## VIT_02s0033g01120 (Methyltransferase) in Vitis vinifera

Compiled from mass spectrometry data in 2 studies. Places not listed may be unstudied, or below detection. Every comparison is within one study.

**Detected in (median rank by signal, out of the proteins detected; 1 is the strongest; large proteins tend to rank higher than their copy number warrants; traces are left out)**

berry skin	#620 of 940 (1 study)
leaf petiole (Vitis vinifera with Grapevine red blotch virus)	#2300 of 4000 (1 study)
leaf petiole	#2700 of 3900 (1 study)